XP_003126645.3 tubulin alpha-8 chain in Sus scrofa

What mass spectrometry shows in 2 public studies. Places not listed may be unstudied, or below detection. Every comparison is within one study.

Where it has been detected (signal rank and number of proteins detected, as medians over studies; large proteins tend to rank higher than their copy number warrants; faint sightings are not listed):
• triceps brachii muscle: no. 480 of 950 (1 study)
• biceps femoris muscle: no. 520 of 910 (1 study)
• heart: no. 610 of 900 (1 study)
• skeletal muscle: no. 1000 of 2100 (1 study)
• skeletal muscle (thigh): no. 1200 of 1700 (1 study)

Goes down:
• DMD exon 52 deletion vs wild type, younger than 1 week [skeletal muscle of domestic pigs]: 1.7-fold (n=4)